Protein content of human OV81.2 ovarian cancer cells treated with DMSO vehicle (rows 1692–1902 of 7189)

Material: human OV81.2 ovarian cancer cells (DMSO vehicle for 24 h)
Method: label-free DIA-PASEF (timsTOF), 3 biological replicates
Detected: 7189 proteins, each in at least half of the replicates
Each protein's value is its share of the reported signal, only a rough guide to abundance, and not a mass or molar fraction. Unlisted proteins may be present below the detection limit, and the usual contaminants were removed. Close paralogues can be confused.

symbol	protein	abundance (%)	detected in
PAPSS1	Bifunctional 3'-phosphoadenosine 5'-phosphosulfate synthase 1	0.011	3/3
TM9SF3	Transmembrane 9 superfamily member 3	0.011	3/3
MYH3	Myosin-3	0.011	3/3
SMPD4	Sphingomyelin phosphodiesterase 4	0.011	3/3
TPX2	Targeting protein for Xklp2	0.011	3/3
RAB18	Ras-related protein Rab-18	0.011	3/3
CLPX	ATP-dependent clpX-like chaperone, mitochondrial	0.011	3/3
REEP5	Receptor expression-enhancing protein 5	0.011	3/3
SUCLG1	Succinate--CoA ligase [ADP/GDP-forming] subunit alpha, mitochondrial	0.011	3/3
WBP11	WW domain-binding protein 11	0.011	3/3
PLK1	Serine/threonine-protein kinase PLK1	0.011	3/3
MRPL35	Large ribosomal subunit protein bL35m	0.011	3/3
SDF4	45 kDa calcium-binding protein	0.011	3/3
COX7C	Cytochrome c oxidase subunit 7C, mitochondrial	0.011	3/3
GATD1	Glutamine amidotransferase-like class 1 domain-containing protein 1	0.011	3/3
FKBP1A	Peptidyl-prolyl cis-trans isomerase FKBP1A	0.011	3/3
MMS19	MMS19 nucleotide excision repair protein homolog	0.011	3/3
CIAPIN1	Anamorsin	0.011	3/3
RAB3GAP2	Rab3 GTPase-activating protein non-catalytic subunit	0.011	3/3
EXOSC5	Exosome complex component RRP46	0.011	3/3
TRAPPC3	Trafficking protein particle complex subunit 3	0.011	3/3
FLII	Protein flightless-1 homolog	0.011	3/3
NDUFA2	NADH dehydrogenase [ubiquinone] 1 alpha subcomplex subunit 2	0.011	3/3
FLOT1	Flotillin-1	0.011	3/3
FKBP2	Peptidyl-prolyl cis-trans isomerase FKBP2	0.011	3/3
ANAPC5	Anaphase-promoting complex subunit 5	0.011	3/3
SUMF2	Inactive C-alpha-formylglycine-generating enzyme 2	0.011	3/3
GJA1	Gap junction alpha-1 protein	0.011	3/3
LIN9	Protein lin-9 homolog	0.011	3/3
RCC1L	RCC1-like G exchanging factor-like protein	0.011	3/3
UBE4B	Ubiquitin conjugation factor E4 B	0.011	3/3
WRNIP1	ATPase WRNIP1	0.011	3/3
ZC3HAV1	Zinc finger CCCH-type antiviral protein 1	0.011	3/3
NHLRC2	NHL repeat-containing protein 2	0.011	3/3
TMEM109	Voltage-gated monoatomic cation channel TMEM109	0.011	3/3
NDUFB9	NADH dehydrogenase [ubiquinone] 1 beta subcomplex subunit 9	0.011	3/3
USP39	Ubiquitin carboxyl-terminal hydrolase 39	0.011	3/3
TRMT10C	tRNA methyltransferase 10 homolog C	0.011	3/3
ROCK2	Rho-associated protein kinase 2	0.011	3/3
MRPL41	Large ribosomal subunit protein mL41	0.011	3/3
CSNK1A1	Casein kinase I isoform alpha	0.011	3/3
NCAPH	Condensin complex subunit 2	0.011	3/3
PURA	Transcriptional activator protein Pur-alpha	0.011	3/3
SRRM1	Serine/arginine repetitive matrix protein 1	0.011	3/3
GINS3	DNA replication complex GINS protein PSF3	0.011	3/3
EIF2A	Eukaryotic translation initiation factor 2A	0.011	3/3
EIF1AD	Probable RNA-binding protein EIF1AD	0.011	3/3
NCAPG	Condensin complex subunit 3	0.011	3/3
YKT6	Synaptobrevin homolog YKT6	0.011	3/3
RAVER1	Ribonucleoprotein PTB-binding 1	0.011	3/3
CLNS1A	Methylosome subunit pICln	0.011	3/3
ARHGEF1	Rho guanine nucleotide exchange factor 1	0.011	3/3
EIF2B1	Translation initiation factor eIF2B subunit alpha	0.011	3/3
TOMM34	Mitochondrial import receptor subunit TOM34	0.011	3/3
MPHOSPH8	M-phase phosphoprotein 8	0.011	3/3
P4HA1	Prolyl 4-hydroxylase subunit alpha-1	0.011	3/3
ELAC2	Zinc phosphodiesterase ELAC protein 2	0.011	3/3
ARL1	ADP-ribosylation factor-like protein 1	0.011	3/3
GLA	Alpha-galactosidase A	0.011	3/3
PFN2	Profilin-2	0.011	3/3
PRXL2A	Peroxiredoxin-like 2A	0.011	3/3
UNC45A	Protein unc-45 homolog A	0.011	3/3
SLTM	SAFB-like transcription modulator	0.011	3/3
CUL3	Cullin-3	0.011	3/3
RPP30	Ribonuclease P protein subunit p30	0.011	3/3
SEC23B	Protein transport protein Sec23B	0.011	3/3
PSMG2	Proteasome assembly chaperone 2	0.011	3/3
NDUFC2	NADH dehydrogenase [ubiquinone] 1 subunit C2	0.01	3/3
ALKBH5	RNA demethylase ALKBH5	0.01	3/3
RFX1	MHC class II regulatory factor RFX1	0.01	3/3
SF3A2	Splicing factor 3A subunit 2	0.01	3/3
NSF	Vesicle-fusing ATPase	0.01	3/3
TMEM43	Transmembrane protein 43	0.01	3/3
MKI67	Proliferation marker protein Ki-67	0.01	3/3
SLC2A1	Solute carrier family 2, facilitated glucose transporter member 1	0.01	3/3
TMT1B	Thiol S-methyltransferase TMT1B	0.01	3/3
MT-ATP8	ATP synthase F(0) complex subunit 8	0.01	3/3
KDM4B	Lysine-specific demethylase 4B	0.01	3/3
TUBG1	Tubulin gamma-1 chain	0.01	3/3
ABCB6	ATP-binding cassette sub-family B member 6	0.01	3/3
CBFB	Core-binding factor subunit beta	0.01	3/3
DPM3	Dolichol-phosphate mannosyltransferase subunit 3	0.01	3/3
POLDIP3	Polymerase delta-interacting protein 3	0.01	3/3
NNT	NAD(P) transhydrogenase, mitochondrial	0.01	3/3
SGPL1	Sphingosine-1-phosphate lyase 1	0.01	3/3
DIABLO	Diablo IAP-binding mitochondrial protein	0.01	3/3
UBE3A	Ubiquitin-protein ligase E3A	0.01	3/3
WDR5	WD repeat-containing protein 5	0.01	3/3
HECTD1	E3 ubiquitin-protein ligase HECTD1	0.01	3/3
CISD2	CDGSH iron-sulfur domain-containing protein 2	0.01	3/3
UFC1	Ubiquitin-fold modifier-conjugating enzyme 1	0.01	3/3
SUMO1	Small ubiquitin-related modifier 1	0.01	3/3
AARSD1	Alanyl-tRNA editing protein Aarsd1	0.01	3/3
NR2C2AP	Nuclear receptor 2C2-associated protein	0.01	3/3
OPLAH	5-oxoprolinase	0.01	3/3
TRIP13	Pachytene checkpoint protein 2 homolog	0.01	3/3
SDF2L1	Stromal cell-derived factor 2-like protein 1	0.01	3/3
GSTZ1	Maleylacetoacetate isomerase	0.01	3/3
TSNAX	Translin-associated protein X	0.01	3/3
RAB11FIP5	Rab11 family-interacting protein 5	0.01	3/3
CCDC12	Coiled-coil domain-containing protein 12	0.01	3/3
LRBA	Lipopolysaccharide-responsive and beige-like anchor protein	0.01	3/3
VPS33A	Vacuolar protein sorting-associated protein 33A	0.01	3/3
UBA3	NEDD8-activating enzyme E1 catalytic subunit	0.01	3/3
CSTF1	Cleavage stimulation factor subunit 1	0.01	3/3
TIMELESS	Protein timeless homolog	0.01	3/3
BLTP2	Bridge-like lipid transfer protein family member 2	0.01	3/3
SUGT1	Protein SGT1 homolog	0.01	3/3
MCTS1	Malignant T-cell-amplified sequence 1	0.01	3/3
KIF4A	Chromosome-associated kinesin KIF4A	0.01	3/3
ARPP19	cAMP-regulated phosphoprotein 19	0.01	3/3
DDX42	ATP-dependent RNA helicase DDX42	0.01	3/3
GBA1	Lysosomal acid glucosylceramidase	0.01	3/3
GALK1	Galactokinase	0.01	3/3
EML3	Echinoderm microtubule-associated protein-like 3	0.01	3/3
OXSR1	Serine/threonine-protein kinase OSR1	0.01	3/3
TIMP1	Metalloproteinase inhibitor 1	0.01	3/3
FECH	Ferrochelatase, mitochondrial	0.01	3/3
SRSF10	Serine/arginine-rich splicing factor 10	0.01	3/3
DHX16	Pre-mRNA-splicing factor ATP-dependent RNA helicase DHX16	0.01	3/3
PPAT	Amidophosphoribosyltransferase	0.01	3/3
ACOT2	Acyl-coenzyme A thioesterase 2, mitochondrial	0.01	3/3
NOL6	Nucleolar protein 6	0.01	3/3
KMT2D	Histone-lysine N-methyltransferase 2D	0.01	3/3
LLPH	Protein LLP homolog	0.01	3/3
AP1G1	AP-1 complex subunit gamma-1	0.01	3/3
TK1	Thymidine kinase, cytosolic	0.01	3/3
NDRG3	Protein NDRG3	0.01	3/3
PQBP1	Polyglutamine-binding protein 1	0.01	3/3
SEC31A	Protein transport protein Sec31A	0.01	3/3
MRPS17	Small ribosomal subunit protein uS17m	0.01	3/3
TOM1	Target of Myb1 membrane trafficking protein	0.01	3/3
MINDY3	Ubiquitin carboxyl-terminal hydrolase MINDY-3	0.01	3/3
PRPF38A	Pre-mRNA-splicing factor 38A	0.01	3/3
PSMF1	Proteasome inhibitor PI31 subunit	0.01	3/3
UAP1	UDP-N-acetylhexosamine pyrophosphorylase	0.01	3/3
CCAR1	Cell division cycle and apoptosis regulator protein 1	0.01	3/3
ADK	Adenosine kinase	0.01	3/3
FAT1	Protocadherin Fat 1	0.01	3/3
DUSP12	Dual specificity protein phosphatase 12	0.0099	3/3
CHCHD3	MICOS complex subunit MIC19	0.0099	3/3
CGN	Cingulin	0.0099	3/3
ATP6V1E1	V-type proton ATPase subunit E 1	0.0099	3/3
BACC1	BPTF-associated chromatin complex component 1	0.0099	3/3
ENOPH1	Enolase-phosphatase E1	0.0099	3/3
NOP10	H/ACA ribonucleoprotein complex subunit 3	0.0099	3/3
PELP1	Proline-, glutamic acid- and leucine-rich protein 1	0.0099	3/3
RABL6	Rab-like protein 6	0.0099	3/3
COX7A2	Cytochrome c oxidase subunit 7A2, mitochondrial	0.0099	3/3
RDH11	Retinol dehydrogenase 11	0.0099	3/3
PPIL4	Peptidyl-prolyl cis-trans isomerase-like 4	0.0099	3/3
PDXDC1	Pyridoxal-dependent decarboxylase domain-containing protein 1	0.0099	3/3
YTHDF3	YTH domain-containing family protein 3	0.0098	3/3
MSMO1	Methylsterol monooxygenase 1	0.0098	3/3
NUP58	Nucleoporin p58/p45	0.0098	3/3
NUDT16	U8 snoRNA-decapping enzyme	0.0098	3/3
IMPDH1	Inosine-5'-monophosphate dehydrogenase 1	0.0098	3/3
DERL1	Derlin-1	0.0098	3/3
FDFT1	Squalene synthase	0.0098	3/3
GMPPB	Mannose-1-phosphate guanylyltransferase catalytic subunit beta	0.0098	3/3
RRAS	Ras-related protein R-Ras	0.0098	3/3
PTGES2	Prostaglandin E synthase 2	0.0098	3/3
AGFG1	Arf-GAP domain and FG repeat-containing protein 1	0.0098	3/3
NDUFA5	NADH dehydrogenase [ubiquinone] 1 alpha subcomplex subunit 5	0.0098	3/3
ABCC1	Multidrug resistance-associated protein 1	0.0098	3/3
COPE	Coatomer subunit epsilon	0.0098	3/3
MST1R	Macrophage-stimulating protein receptor	0.0098	3/3
CDC123	Translation initiation factor eIF2 assembly protein	0.0098	3/3
PAK1IP1	p21-activated protein kinase-interacting protein 1	0.0098	3/3
ZPR1	Zinc finger protein ZPR1	0.0098	3/3
SART3	Spliceosome associated factor 3, U4/U6 recycling protein	0.0097	3/3
ACOT9	Acyl-coenzyme A thioesterase 9, mitochondrial	0.0097	3/3
SKIC8	Superkiller complex protein 8	0.0097	3/3
DIAPH1	Protein diaphanous homolog 1	0.0097	3/3
TJP1	Tight junction protein 1	0.0097	3/3
CGAS	Cyclic GMP-AMP synthase	0.0097	2/3
MGST1	Microsomal glutathione S-transferase 1	0.0097	3/3
GTF2H2	General transcription factor IIH subunit 2	0.0097	3/3
CXXC1	CXXC-type zinc finger protein 1	0.0097	3/3
POGLUT3	Protein O-glucosyltransferase 3	0.0097	3/3
BICD2	Protein bicaudal D homolog 2	0.0097	3/3
FERMT2	Fermitin family homolog 2	0.0097	3/3
MAN2B1	Lysosomal alpha-mannosidase	0.0097	3/3
SCRN1	Secernin-1	0.0096	3/3
EPB41L2	Band 4.1-like protein 2	0.0096	3/3
CDK6	Cyclin-dependent kinase 6	0.0096	3/3
ADNP	Activity-dependent neuroprotector homeobox protein	0.0096	3/3
H3-3A	Histone H3.3	0.0096	3/3
PCYOX1	Prenylcysteine oxidase 1	0.0096	3/3
RANBP2	E3 SUMO-protein ligase RanBP2	0.0096	3/3
DCTN1	Dynactin subunit 1	0.0096	3/3
RPS27L	Ribosomal protein eS27-like	0.0096	3/3
SNRPF	Small nuclear ribonucleoprotein F	0.0096	3/3
IFT27	Intraflagellar transport protein 27 homolog	0.0096	3/3
MPDU1	Mannose-P-dolichol utilization defect 1 protein	0.0096	3/3
PHPT1	14 kDa phosphohistidine phosphatase	0.0096	3/3
SEC23IP	SEC23-interacting protein	0.0096	3/3
RSPRY1	RING finger and SPRY domain-containing protein 1	0.0096	3/3
GLS	Glutaminase kidney isoform, mitochondrial	0.0096	3/3
PLRG1	Pleiotropic regulator 1	0.0096	3/3
PTPN11	Tyrosine-protein phosphatase non-receptor type 11	0.0096	3/3
RPP25L	Ribonuclease P protein subunit p25-like protein	0.0096	3/3
VTA1	Vacuolar protein sorting-associated protein VTA1 homolog	0.0096	3/3
MRPS18C	Small ribosomal subunit protein bS18m	0.0096	3/3
PPCS	Phosphopantothenate--cysteine ligase	0.0095	3/3
TRAFD1	TRAF-type zinc finger domain-containing protein 1	0.0095	3/3
ARL6IP1	ADP-ribosylation factor-like protein 6-interacting protein 1	0.0095	3/3
PREP	Prolyl endopeptidase	0.0095	3/3
BCCIP	BRCA2 and CDKN1A-interacting protein	0.0095	3/3
TMOD3	Tropomodulin-3	0.0095	3/3
MPZL1	Myelin protein zero-like protein 1	0.0095	3/3